Human blood MAIT cells compared with conventional CD3+ T cells

MAIT cells (CD3+ TCR Vα7.2-high CD161-high) and conventional CD3+ T cells lacking these markers were sorted from the blood of the same healthy adult donors. Both were analysed as whole-cell lysates by label-free proteomics. MAIT cells carry a semi-invariant TCR that recognises microbial riboflavin-pathway metabolites presented by MR1.

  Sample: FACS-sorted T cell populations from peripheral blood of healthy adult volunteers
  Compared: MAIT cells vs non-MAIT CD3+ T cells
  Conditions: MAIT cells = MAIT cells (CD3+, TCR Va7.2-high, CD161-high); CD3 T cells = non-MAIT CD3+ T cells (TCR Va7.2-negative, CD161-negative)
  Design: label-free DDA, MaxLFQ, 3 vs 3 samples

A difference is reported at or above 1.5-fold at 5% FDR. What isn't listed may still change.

Of 2913 proteins tested, 53 were higher and 36 lower in “MAIT cells” than in “CD3 T cells”.

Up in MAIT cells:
L-amino-acid oxidase (IL4I1) [Q96RQ9]: 66-fold, q=0.009; Secernin-1 (SCRN1) [Q12765]: 20-fold, q=0.009; Dipeptidyl peptidase 4 (DPP4) [P27487]: 16-fold, q=0.008; Granzyme K (GZMK) [P49863]: 8.2-fold, q=0.03; Glycogenin-1 (GYG1) [P46976]: 4.2-fold, q=0.03; Unconventional myosin-If (MYO1F) [O00160]: 4.1-fold, q=0.03; Eomesodermin homolog (EOMES) [O95936]: 4-fold, q=0.03; Guanylate-binding protein 5 (GBP5) [Q96PP8]: 3.8-fold, q=0.01; SH2 domain-containing protein 2A (SH2D2A) [Q9NP31]: 3.7-fold, q=0.01; Tumor protein D52 (TPD52) [P55327]: 3.3-fold, q=0.03; G protein-regulated inducer of neurite outgrowth 3 (GPRIN3) [Q6ZVF9]: 3.2-fold, q=0.03; Protein S100-A4 (S100A4) [P26447]: 2.8-fold, q=0.01; 14-3-3 protein eta (YWHAH) [Q04917]: 2.7-fold, q=0.01; Peptidyl-prolyl cis-trans isomerase FKBP11 (FKBP11) [Q9NYL4]: 2.7-fold, q=0.03; 3-ketoacyl-CoA thiolase, mitochondrial (ACAA2) [P42765]: 2.6-fold, q=0.01; Drebrin (DBN1) [Q16643]: 2.5-fold, q=0.03; Caspase-1 (CASP1) [P29466]: 2.5-fold, q=0.03; Ras-related protein Rab-18 (RAB18) [Q9NP72]: 2.4-fold, q=0.03; Osteoclast-stimulating factor 1 (OSTF1) [Q92882]: 2.4-fold, q=0.03; Annexin A2 (ANXA2/ANXA2P2) [P07355]: 2.4-fold, q=0.02; Apolipoprotein L3 (APOL3) [O95236]: 2.4-fold, q=0.03; Protein S100-A6 (S100A6) [P06703]: 2.3-fold, q=0.01; Ras-related protein R-Ras2 (RRAS2) [P62070]: 2.3-fold, q=0.05; Arachidonate 5-lipoxygenase-activating protein (ALOX5AP) [P20292]: 2.3-fold, q=0.03; Disintegrin and metalloproteinase domain-containing protein 10 (ADAM10) [O14672]: 2.3-fold, q=0.03; Purine nucleoside phosphorylase (PNP) [P00491]: 2.2-fold, q=0.03; Protein Niban 1 (NIBAN1) [Q9BZQ8]: 2.1-fold, q=0.03; Galactose mutarotase (GALM) [Q96C23]: 2-fold, q=0.03; Protein transport protein Sec61 subunit beta (SEC61B) [P60468]: 2-fold, q=0.03; Neuroblast differentiation-associated protein AHNAK (AHNAK) [Q09666]: 1.9-fold, q=0.05.
SH2 domain-containing protein 1A (SH2D1A) [O60880]: 1.9-fold, q=0.04; Hypoxia up-regulated protein 1 (HYOU1) [Q9Y4L1]: 1.9-fold, q=0.03; Echinoderm microtubule-associated protein-like 4 (EML4) [Q9HC35]: 1.8-fold, q=0.03; Nesprin-2 (SYNE2) [Q8WXH0]: 1.8-fold, q=0.03; Ras-related protein Rab-27A (RAB27A) [P51159]: 1.8-fold, q=0.03; Alpha-actinin-4 (ACTN4) [O43707]: 1.8-fold, q=0.05; Translocon-associated protein subunit alpha (SSR1) [P43307]: 1.8-fold, q=0.05; Protein disulfide-isomerase A4 (PDIA4) [P13667]: 1.8-fold, q=0.03; Protein S100-A11 (S100A11) [P31949]: 1.7-fold, q=0.05; Protein disulfide-isomerase A6 (PDIA6) [Q15084]: 1.7-fold, q=0.03; Beta-hexosaminidase subunit beta (HEXB) [P07686]: 1.7-fold, q=0.04; Annexin A5 (ANXA5) [P08758]: 1.7-fold, q=0.03; Rab GDP dissociation inhibitor alpha (GDI1) [P31150]: 1.7-fold, q=0.03; Glutathione reductase, mitochondrial (GSR) [P00390]: 1.7-fold, q=0.03; Protein disulfide-isomerase (P4HB) [P07237]: 1.5-fold, q=0.04; Programmed cell death protein 4 (PDCD4) [Q53EL6]: 1.5-fold, q=0.05.

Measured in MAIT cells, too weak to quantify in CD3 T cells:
NADP-dependent malic enzyme (ME1) [P48163]: 3/3 replicates; Carbonic anhydrase 2 (CA2) [P00918]: 3/3 replicates; Pro-cathepsin H (CTSH) [P09668]: 3/3 replicates; Synaptotagmin-like protein 2 (SYTL2) [Q9HCH5]: 3/3 replicates; Conserved oligomeric Golgi complex subunit 1 (COG1) [Q8WTW3]: 3/3 replicates; Rho-related GTP-binding protein RhoC (RHOC) [P08134]: 3/3 replicates; Cytochrome b5 (CYB5A) [P00167]: 3/3 replicates.

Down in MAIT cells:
Alpha-actinin-1 (ACTN1) [P12814]: 45-fold, q=0.008; Histone H1.0 (H1-0) [P07305]: 8.3-fold, q=0.01; Bifunctional epoxide hydrolase 2 (EPHX2) [P34913]: 6-fold, q=0.02; Coactosin-like protein (COTL1) [Q14019]: 5.4-fold, q=0.009; Regulator of G-protein signaling 10 (RGS10) [O43665]: 4-fold, q=0.008; Src kinase-associated phosphoprotein 1 (SKAP1) [Q86WV1]: 3.5-fold, q=0.01; Protein kinase C alpha type (PRKCA) [P17252]: 3.3-fold, q=0.02; T-cell surface glycoprotein CD8 beta chain (CD8B/CD8B2) [P10966]: 3.1-fold, q=0.04; Actin-binding LIM protein 1 (ABLIM1) [O14639]: 3-fold, q=0.01; FYN-binding protein 1 (FYB1) [O15117]: 2.9-fold, q=0.01; T-cell surface glycoprotein CD5 (CD5) [P06127]: 2.7-fold, q=0.02.
Nitric oxide synthase-interacting protein (NOSIP) [Q9Y314]: 2.6-fold, q=0.02; L-lactate dehydrogenase B chain (LDHB) [P07195]: 2.6-fold, q=0.009; Inactive C-alpha-formylglycine-generating enzyme 2 (SUMF2) [Q8NBJ7]: 2.6-fold, q=0.03; Serpin B6 (SERPINB6) [P35237]: 2.5-fold, q=0.03; Low density lipoprotein receptor adapter protein 1 (LDLRAP1) [Q5SW96]: 2.4-fold, q=0.03; Ribose-phosphate pyrophosphokinase 2 (PRPS2) [P11908]: 2.3-fold, q=0.04; Syntenin-1 (SDCBP) [O00560]: 2.3-fold, q=0.03; cAMP-dependent protein kinase type I-alpha regulatory subunit (PRKAR1A) [P10644]: 2.1-fold, q=0.03; Diacylglycerol kinase alpha (DGKA) [P23743]: 2.1-fold, q=0.04; OCIA domain-containing protein 2 (OCIAD2) [Q56VL3]: 2-fold, q=0.05; N-acylethanolamine-hydrolyzing acid amidase (NAAA) [Q02083]: 2-fold, q=0.04.
Spectrin beta chain, non-erythrocytic 1 (SPTBN1) [Q01082]: 1.9-fold, q=0.02; ATP-dependent RNA helicase DDX24 (DDX24) [Q9GZR7]: 1.9-fold, q=0.03; Spectrin alpha chain, non-erythrocytic 1 (SPTAN1) [Q13813]: 1.9-fold, q=0.03; Interferon-induced transmembrane protein 1 (IFITM1/IFITM2/IFITM3) [P13164]: 1.8-fold, q=0.04; Cytokine receptor-like factor 3 (CRLF3) [Q8IUI8]: 1.8-fold, q=0.05; High mobility group protein HMG-I/HMG-Y (HMGA1) [P17096]: 1.8-fold, q=0.03; Adenosylhomocysteinase (AHCY) [P23526]: 1.7-fold, q=0.03.

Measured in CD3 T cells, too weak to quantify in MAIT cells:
Granzyme H (GZMH) [P20718]: 3/3 replicates; D-3-phosphoglycerate dehydrogenase (PHGDH) [O43175]: 3/3 replicates; Lymphoid enhancer-binding factor 1 (LEF1) [Q9UJU2]: 3/3 replicates; Sulfotransferase 1B1 (SULT1B1) [O43704]: 3/3 replicates; Inverted formin-2 (INF2) [Q27J81]: 3/3 replicates; Forkhead box protein P1 (FOXP1) [Q9H334]: 3/3 replicates; T-cell surface glycoprotein CD4 (CD4) [P01730]: 3/3 replicates.

Proteins higher in MAIT cells include IL4I1, dipeptidyl peptidase 4 (CD26), granzyme K and the transcription factor eomesodermin, all features of effector-memory lymphocytes. LEF1, CD4 and granzyme H were not detected in MAIT cells; the first two fit the absence of naive and CD4+ helper cells. Because the comparison group contains naive cells and possibly γδ T cells, some differences reflect cell-state composition rather than MAIT identity.